== Sus scrofa CBFB (Core-binding factor subunit beta) ==

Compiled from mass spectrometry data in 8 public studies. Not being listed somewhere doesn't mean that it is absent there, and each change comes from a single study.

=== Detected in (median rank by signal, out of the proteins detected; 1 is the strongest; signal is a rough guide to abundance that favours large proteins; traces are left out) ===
• endometrium — #1200 of 5100 (1 study)
• pancreatic ductal organoids — #1900 of 8300 (1 study)
• lung — #1700 of 4600 (1 study)
• liver — #2100 of 5600 (1 study)
• lung — #2200 of 6100 (1 study)
• longissimus dorsi muscle — #2100 of 5100 (1 study)
• jejunum — #2100 of 3500 (1 study)
• pancreas — #3700 of 6000 (1 study)

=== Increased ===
• 6 months vs 0 months old, small-body Lijiang pigs, in longissimus dorsi muscle of small-body Lijiang pigs: 2.2× (n=3)